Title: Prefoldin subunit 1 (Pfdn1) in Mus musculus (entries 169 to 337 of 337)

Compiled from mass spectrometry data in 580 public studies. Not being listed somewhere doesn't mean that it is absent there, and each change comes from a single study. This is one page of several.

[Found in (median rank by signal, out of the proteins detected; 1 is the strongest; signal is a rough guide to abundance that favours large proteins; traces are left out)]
retinal progenitor cells; #1800 of 4700 (1 study)
primary myoblasts; #1900 of 5000 (2 studies, 1200 to 2500)
kidney medullary cells; #1700 of 4200 (1 study)
left atrium; #2000 of 5500 (1 study)
type II pneumocytes; #1100 of 1600 (1 study)
ovary; #2200 of 6900 (2 studies, 1400 to 3000)
sublingual gland; #1700 of 3900 (1 study)
blood basophils; #1600 of 3700 (1 study)
cortical neurons (Mus musculus with West Nile virus); #1900 of 4800 (1 study)
ileum; #1100 of 1600 (1 study)
bone marrow-derived dendritic cells; #1600 of 3200 (1 study)
round spermatids; #2100 of 6100 (2 studies, 1900 to 2400)
alveolar type 2 cells; #1700 of 3700 (1 study)
intestinal epithelial cells; #2300 of 7300 (1 study)
Hoxb8-derived macrophages; #1800 of 4300 (1 study)
right atrium; #2100 of 5500 (1 study)
subcutaneous white adipose tissue; #2200 of 6100 (3 studies, 1200 to 2900)
C2C12 myoblasts; #1200 of 1700 (1 study)
spinal cord; #1600 of 3500 (3 studies, 1000 to 2600)
dentate gyrus granule cell layer; #1700 of 3700 (1 study)
astrocytes; #2300 of 6800 (2 studies, 870 to 3800)
brown adipose tissue; #2200 of 6000 (4 studies, 1600 to 5500)
N9 microglia; #2200 of 6300 (1 study)
cortical astrocytes; #2300 of 6500 (1 study)
thalamus; #2700 of 8800 (1 study)
prefrontal cortex; #2200 of 6200 (3 studies, 940 to 3200)
kidney; #2200 of 6000 (13 studies, middle half 1900 to 2700)
lung; #2300 of 6300 (14 studies, middle half 1600 to 2700)
dorsal root ganglion; #2600 of 7900 (3 studies, 1500 to 3100)
granulosa cells; #1600 of 3200 (1 study)
bone marrow monocytes; #1900 of 4100 (1 study)
T-cell blasts; #1900 of 4100 (1 study)
preCFU-E bone marrow progenitors; #2000 of 4400 (1 study)
preosteoclasts; #2200 of 5600 (1 study)
spinal cord stem cell cultures; #2100 of 4900 (1 study)
spleen T cells; #1700 of 3300 (1 study)
reprogrammed hepatocytes; #1900 of 3800 (1 study)
gastrocnemius muscle; #1900 of 4100 (3 studies, 1700 to 2300)
fibroblasts; #2400 of 6400 (2 studies, 2100 to 2700)
MIN6 cells; #2800 of 8300 (1 study)
lung tumor; #2200 of 5000 (2 studies, 1700 to 2600)
quadriceps muscle; #2000 of 4200 (2 studies, 1800 to 2200)
lymph node T cells; #2600 of 7000 (1 study)
submandibular gland; #1900 of 3900 (1 study)
spleen B cells; #2400 of 5900 (2 studies, 2300 to 2500)
naive CD4+ T cells; #1700 of 3100 (1 study)
B cells; #2500 of 6000 (3 studies, 1100 to 2700)
blood plasma; #1600 of 2400 (1 study)
calvaria; #2100 of 4600 (1 study)
LLC cells; #2400 of 5500 (1 study)
MPC3 cells; #1600 of 2500 (1 study)
Th17 cells; #2200 of 4600 (2 studies, 1100 to 3400)
B16 cells; #2500 of 5600 (1 study)
pericytes; #2300 of 5000 (1 study)
liver; #2400 of 5300 (58 studies, middle half 1900 to 2800)
Hoxb8-derived neutrophils; #2100 of 3900 (1 study)
osteoclasts; #2000 of 3400 (1 study)
tendon; #2100 of 3600 (1 study)
mixed forebrain culture; #2000 of 3300 (1 study)
bone marrow-derived dendritic cells (Mus musculus with Murine coronavirus); #1700 of 2600 (1 study)
heart infarct border zone; #1900 of 2900 (1 study)
synovial fluid cells; #2000 of 3100 (1 study)
hepatocytes; #3200 of 7600 (3 studies, 1700 to 5100)
adipose tissue; #3000 of 6500 (1 study)
spinal cord neural stem cells; #2700 of 5400 (1 study)
diaphragm; #2900 of 6100 (1 study)
preMegE bone marrow progenitors; #2400 of 4200 (1 study)
testis; #3300 of 7800 (4 studies, 1400 to 6700)
back skin; #2300 of 3600 (1 study)
muscle stem cells; #2900 of 5900 (2 studies, 1400 to 4400)
corpus callosum; #2700 of 5100 (2 studies, 2300 to 3200)
primary neurons; #3700 of 9200 (1 study)
colon epithelial cells; #3300 of 6800 (3 studies, 1300 to 4900)
E0771 cells; #3100 of 6000 (1 study)
CLU177 cells; #2600 of 4100 (1 study)
MEF cells; #3000 of 5100 (1 study)
MutuDC cells; #3400 of 6400 (1 study)
cortical GFP-negative cells; #2900 of 4700 (1 study)
forebrain; #3100 of 4700 (2 studies, 1200 to 5000)
tenocytes; #3600 of 6200 (1 study)
colon (Mus musculus with Citrobacter rodentium); #3100 of 4700 (1 study)
natural killer cells; #3200 of 4600 (1 study)
visceral adipose tissue; #3800 of 6300 (2 studies, 2000 to 5500)
kidney glomerulus; #4600 of 8800 (1 study)
glomeruli; #4800 of 9700 (1 study)
sciatic nerve; #4100 of 6700 (4 studies, 1000 to 4800)
kidney tubules; #3900 of 6100 (2 studies, 3600 to 4100)
colon epithelium (Mus musculus with Citrobacter rodentium); #4100 of 6300 (1 study)
spinal cord macrophages; #4700 of 8400 (1 study)
IMG microglial cells; #4700 of 7700 (2 studies, 4400 to 4900)
mammary xenograft tumor (Homo sapiens with Mus musculus); #4800 of 8100 (1 study)
brain endothelial cells; #4900 of 7200 (1 study)

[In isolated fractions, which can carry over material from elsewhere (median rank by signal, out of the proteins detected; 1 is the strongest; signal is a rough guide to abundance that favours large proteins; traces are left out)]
iKras PDAC cells, OOPS organic phase; #140 of 2600 (1 study)
mesothelial cells, cytosol; #420 of 4200 (1 study)
small intestinal epithelial cells, cytosol; #550 of 4900 (1 study)
stem cells, chromatin; #550 of 4300 (1 study)
bone marrow, cytoplasm; #730 of 7300 (1 study)
Neuro-2a cells, soluble fraction; #370 of 1300 (1 study)
cancer-associated fibroblasts, culture medium; #630 of 3400 (1 study)
cortical neuron neurites, neurites; #750 of 4500 (1 study)
cortical neuron soma, soma; #1000 of 5800 (1 study)
bone marrow neutrophils, neutrophil extracellular traps; #1000 of 4600 (1 study)
bone marrow neutrophils, neutrophil extracellular traps (Mus musculus with SFTS virus); #1100 of 4200 (1 study)
kidney, nuclear extract; #1500 of 7200 (1 study)
MH-S cells, extracellular vesicles; #1200 of 4300 (1 study)
cerebral cortex, synaptoneurosomes; #2200 of 8600 (1 study)
lung, nuclear extract; #2100 of 7400 (1 study)
brain microvessels, microvascular fragments; #2600 of 9100 (1 study)

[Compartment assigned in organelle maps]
cytosol; E14TG2a cells
actin-binding proteins; cortical neurons

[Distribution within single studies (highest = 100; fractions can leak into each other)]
MII oocytes 100, late 2-cell embryo 93, late 1-cell embryo 72, 4-cell embryo 71, down to blastocyst 38
skeletal muscle 100, muscle-tendon junction 52, tendon 17
brain 100, kidney 73, liver 55
heart 100, kidney 97, skeletal muscle 93, subcutaneous white adipose tissue 69, down to bone marrow 34
dorsal spinal cord 100, dorsal root ganglion 65, sciatic nerve 35, paw skin 14
fractions of neural stem cells: cytosol 100, whole 59, nucleus 12
fractions of 4T1 cells: large extracellular vesicles 100, 2800 g pellet 83, blebbisomes 48, small extracellular vesicles 30, down to motile vesicles 20

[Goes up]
primary B cells from mouse lymph nodes; activated vs naive: 1.8x (n=3)
B cells purified from lymph nodes of adult C57BL/6 mice; anti-IgM (40 h) vs naive: 1.7x (n=3)
B cells purified from lymph nodes of adult C57BL/6 mice; anti-IgM + anti-CD40 (40 h) vs naive: 1.8x (n=3)
B cells purified from lymph nodes of adult C57BL/6 mice; anti-IgM + anti-CD40 + IL-4 (40 h) vs naive: 1.9x (n=3)
B cells purified from lymph nodes of adult C57BL/6 mice; anti-IgM + IL-4 (40 h) vs naive: 1.6x (n=3)
distal colon of mice; treated vs untreated: 1.5x (n=8)
medium conditioned for 24 h by gonadal white adipose tissue adipocytes from high-fat-diet-fed mice; medium from Atg7 knockout adipocytes vs medium from wild type adipocytes, both on high-fat diet: 2x (n=4)
heart tissue of mice; heterozygous Chchd10 mutant knock-in vs wild type: 1.4x (n=4)
intestinal epithelial cells isolated from the colon of mice; wild-type Citrobacter rodentium infection vs uninfected: 1.4x (n=2)
livers of adult female mice after 24 h fasting; hepatocyte Tsc1 knockout with RagA GTP vs wild type: 1.4x (n=4)
cytoplasmic fraction of livers from 3-month-old C57BL/6 mice; hepatocyte-specific Atg7 knockout vs control: 4x
cultured primary mouse mast cells; IgE and IL-4 vs untreated: 1.5x (n=4)
cultured primary mouse mast cells; IgE and IL-33 vs untreated: 1.9x (n=4)
cultured primary mouse mast cells; IL-4 and IL-33 vs untreated: 2.4x (n=4)
cultured primary mouse mast cells; IgE, IL-4 and IL-33 vs untreated: 2.1x (n=4)
SILAC heavy-labelled mouse MIN6 insulinoma cells; obese-mouse adipocyte EVs (ultracentrifugation) vs vehicle: 1.7x (n=4)

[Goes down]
B cells purified from lymph nodes of adult C57BL/6 mice; anti-CD40 (40 h) vs naive: 6.2x (n=3)
blastocysts from C57BL/6J female x PWK/PhJ male mice, cultured in vitro from 8-cell embryos vs full-grown oocytes of C57BL/6J female mice; blastocyst vs full-grown oocyte: 2.9x (n=2)
brain of C57BL/6J mice; 4 weeks vs 1 week of age: 1.7x (n=9)
primary CD4+ T cells from mice transduced with a Foxk1 vector vs primary CD4+ T cells from mice transduced with an empty vector; FOXK1 overexpression vs empty vector, both activated with CD3/CD28 for 48 h: 2.2x (n=4)
primary CD4+ T cells from mice transduced with an empty vector; CD3/CD28 activation for 24 h vs non-stimulated, empty vector: 1.8x (n=4)
primary CD4+ T cells from mice transduced with an empty vector; CD3/CD28 activation for 48 h vs non-stimulated, empty vector: 2x (n=4)
EpCAM+ colonic epithelial cells sorted from distal colon of C57BL/6 mice; wild-type C. rodentium-attached cells (6 dpi) vs uninfected: 1.4x (n=3)
EpCAM+ colonic epithelial cells sorted from distal colon of C57BL/6 mice; CRM12 C. rodentium-attached cells (6 dpi) vs uninfected: 1.6x (n=3)
EpCAM+ colonic epithelial cells sorted from distal colon of C57BL/6 mice; C. rodentium-attached vs non-attached cells, wild-type infection at 6 dpi: 1.4x (n=3)
EpCAM+ colonic epithelial cells sorted from distal colon of C57BL/6 mice; C. rodentium-attached vs non-attached cells, CRM12 infection at 6 dpi: 1.5x (n=3)
mouse embryonic fibroblasts and early iPSC colonies during reprogramming with Yamanaka factors; CYLD-deficient vs wild-type, day 3 of reprogramming: 2.3x (n=3)
oocyte-like cells (mini-oocytes) induced in culture from mouse embryonic stem cells vs fully grown oocytes collected from ovaries of mice; 4F mini-oocytes (day 21) vs in vivo fully grown oocytes: 3.4x (n=3)
oocyte-like cells (mini-oocytes) induced in culture from mouse embryonic stem cells vs fully grown oocytes collected from ovaries of mice; 8F mini-oocytes (day 21) vs in vivo fully grown oocytes: 3.3x (n=3)

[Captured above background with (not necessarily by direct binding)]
streptavidin pull-downs of biotinylated proteins from cortex of adult mice with astrocyte-specific AAV expression; astrocyte TurboID pull-down vs tdTomato control pull-down, both LPS-injected: quantified only in TurboID LPS (n=3)
affinity pull-downs from cultured mouse cells; TBK1 pull-down vs GFP alone: 3.8x (n=8)
affinity pull-downs from cultured mouse cells; TUBA4A pull-down vs GFP alone: 5200x (n=8)
anti-FLAG pull-downs from crosslinked chromatin of mouse embryonic stem cells; wild-type Morc3-3xFLAG rescue pull-down vs untagged control pull-down: quantified only in Morc3 wt rescue (n=3)
anti-HA lysosome immunoprecipitates from mouse Neuro-2a neuroblastoma cells; TMEM192-3xHA anti-HA LysoIP vs untagged background, cells without human APOE: 7.8x (n=3)
anti-HA lysosome immunoprecipitates from mouse Neuro-2a neuroblastoma cells; TMEM192-3xHA anti-HA LysoIP vs untagged background, cells expressing human APOE3: 9.8x (n=3)

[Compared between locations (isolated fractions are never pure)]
extracellular vesicles from mouse 4T1 breast cancer cells; MoVes vs large EVs: 5.9x lower (n=3)
Mus musculus; brain capillary fraction vs whole brain lysate: 3x lower (n=4)
Mus musculus; isolated brain endothelial cells vs full brain tissue: 1.9x lower (n=4)
fractions of E14 mouse embryonic stem cells; nuclear extract vs cytosolic fraction: 5x lower (n=2)
FACS-sorted cells from mouse embryonic stem cell-derived gastruloids; RFP-positive vs reporter-negative cells: 1.6x lower (n=3)
Mus musculus; kidney vs brain: 1.4x lower (n=2)
Mus musculus nuclear extract; kidney vs liver, ZT4: 2.9x higher (n=3)
Mus musculus nuclear extract; kidney vs liver, ZT7: 3.2x higher (n=3)
heart tissue of mice; left atrium vs left ventricle: 1.8x lower (n=3)
Mus musculus; liver vs brain: 1.8x lower (n=2)
Mus musculus nuclear extract; lung vs liver, ZT7: 2.9x higher (n=3)
mouse neural stem cells; nucleus vs whole cell input: 5x lower (n=4)
mouse neural stem cells; nucleus vs cytosol: 8.7x lower (n=4)
Mus musculus; preCFU-E vs preMegE, both wild type: 1.5x higher (n=3)
Mus musculus T-cell blasts; exosomes vs parental cell lysate: 5x lower (n=3)
soleus muscle of mice, dissected into parts; tendon vs central muscle: 6x lower (n=4)
soleus muscle of mice, dissected into parts; tendon vs muscle-tendon junction: 3.1x lower (n=4)